== Mesocricetus auratus Cenpv Centromere protein V ==

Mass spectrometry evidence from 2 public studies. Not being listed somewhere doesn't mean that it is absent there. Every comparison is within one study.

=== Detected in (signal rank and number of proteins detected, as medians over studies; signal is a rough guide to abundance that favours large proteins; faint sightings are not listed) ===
* inferior colliculus  no. 1200 of 5000 (1 study)
* BHK-21 cells  no. 2000 of 7000 (1 study)

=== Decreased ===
* 4 °C cold exposure vs 37 °C — hamster BHK-21 fibroblast cells — 1.4× (n=4)